## Drosophila melanogaster Dmel\CG15784 IP13321p [Q9W4C1]

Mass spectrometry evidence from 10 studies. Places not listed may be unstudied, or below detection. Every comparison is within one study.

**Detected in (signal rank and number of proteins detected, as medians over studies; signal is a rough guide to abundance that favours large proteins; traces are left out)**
• S2R+ cells: rank 1300 of 4200 (1 study)
• midgut: rank 1400 of 2400 (1 study)
• head: rank 2300 of 3800 (1 study)

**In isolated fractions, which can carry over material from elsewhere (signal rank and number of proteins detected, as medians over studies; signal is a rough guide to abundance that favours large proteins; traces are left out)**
• Kc167 cells, nucleus: rank 23 of 3600 (1 study)
• L2-4 cells, final pellet: rank 260 of 3300 (1 study)
• S2 cells, lipid droplets: rank 480 of 4100 (1 study)

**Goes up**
• P. entomophila infection (16 h) vs uninfected, in dissected guts of adult female Drosophila melanogaster: 2.1x (n=5)
• salm knockdown vs wild type, in indirect flight muscles of adult Drosophila melanogaster: 16x (n=2)
• Fl(2)d knockdown vs lacZ control knockdown, in Drosophila S2R+ cells: 5.6x (n=4)
• Virilizer knockdown vs lacZ control knockdown, in Drosophila S2R+ cells: 6.9x (n=4)
• RpS3 heterozygous mutant vs wild type, in wing imaginal discs of third-instar larvae of Drosophila melanogaster: 12x (n=3)

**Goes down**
• additional heterozygous Xrp1 M2-73 mutation vs RpS3 heterozygous mutant alone, in wing imaginal discs of third-instar larvae of Drosophila melanogaster: 7.4x (n=3)

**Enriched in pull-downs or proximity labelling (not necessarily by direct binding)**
• Golgi Mgat2-TurboID vs lacZ without TurboID, in NeutrAvidin pull-downs of biotinylated proteins from fat body of non-ablated Drosophila melanogaster larvae, sampled at the 0 h time point: quantified only in Golgi Mgat2-TurboID (n=3)
• cytosolic V5-TurboID vs lacZ without TurboID, in NeutrAvidin pull-downs of biotinylated proteins from fat body of non-ablated Drosophila melanogaster larvae, sampled at the 0 h time point: quantified only in cytosolic V5-TurboID (n=3)